**Free fatty acids in purified spinal cord myelin from postnatal day 60 wild-type mice**

Myelin was purified by subcellular fractionation from the lumbosacral spinal cord of young adult wild-type mice at postnatal day 60. Free fatty acids were quantified with a targeted LC-MS/MS panel. These mice are the controls in a study of the protease-activated receptors PAR1 and PAR2, which are being investigated for a role in damage after spinal cord injury.

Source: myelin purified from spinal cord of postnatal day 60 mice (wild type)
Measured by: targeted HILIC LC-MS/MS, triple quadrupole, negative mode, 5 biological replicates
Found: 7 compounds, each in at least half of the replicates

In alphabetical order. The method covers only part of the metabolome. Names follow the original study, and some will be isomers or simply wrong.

Arachidonic acid
DHA
Linoleic acid
Oleic acid
Palmitic acid
Palmitoleic acid
Stearic acid

The list is a short targeted panel that is not ranked by amount. It covers palmitic, stearic, palmitoleic and oleic acid together with the polyunsaturated linoleic, arachidonic and docosahexaenoic acids. Free fatty acids in an isolated membrane fraction can include some released by lipid breakdown during preparation.